Title: KRT222 – Keratin-like protein KRT222 in Homo sapiens [Q8N1A0]

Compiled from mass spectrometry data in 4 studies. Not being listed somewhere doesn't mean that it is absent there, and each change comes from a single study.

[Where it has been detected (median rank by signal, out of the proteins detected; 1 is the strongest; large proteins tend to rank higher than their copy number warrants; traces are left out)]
• prostate: rank 650 of 2500 (1 study)
• SiHa cells: rank 980 of 1400 (1 study)
• appendix: rank 1400 of 2000 (1 study)

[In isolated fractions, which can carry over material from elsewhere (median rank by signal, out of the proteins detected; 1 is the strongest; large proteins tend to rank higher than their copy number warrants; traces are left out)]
• saliva, extracellular vesicles: rank 160 of 1100 (1 study)

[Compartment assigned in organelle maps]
• plasma membrane: iNeurons